Glycine max A0A0R0K3K3 (Polyadenylate-binding protein)

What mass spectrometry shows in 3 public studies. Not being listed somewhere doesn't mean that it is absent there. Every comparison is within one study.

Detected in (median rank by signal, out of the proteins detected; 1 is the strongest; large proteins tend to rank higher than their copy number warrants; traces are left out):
  alternative protein food [no. 1000 of 4300 (1 study)]
  seed [no. 2100 of 3500 (1 study)]
  leaf [no. 4100 of 7200 (1 study)]